LCP1 Lymphocyte cytosolic protein 1 in Canis lupus

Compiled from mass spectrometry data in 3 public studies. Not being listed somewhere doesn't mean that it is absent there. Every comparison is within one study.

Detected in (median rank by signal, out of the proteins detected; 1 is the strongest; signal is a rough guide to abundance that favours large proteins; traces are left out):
  mammary tumor | rank 160 of 2000 (1 study)
  cerebrospinal fluid | rank 690 of 1000 (1 study)

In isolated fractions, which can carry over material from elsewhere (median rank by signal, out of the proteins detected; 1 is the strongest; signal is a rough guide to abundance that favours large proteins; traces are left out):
  ileum, mucus | rank 76 of 3100 (1 study)
  jejunum, mucus | rank 93 of 3500 (1 study)
  duodenum, mucus | rank 120 of 3300 (1 study)
  proximal colon, mucus | rank 220 of 3200 (1 study)
  cecum, mucus | rank 210 of 2700 (1 study)
  distal colon, mucus | rank 270 of 3600 (1 study)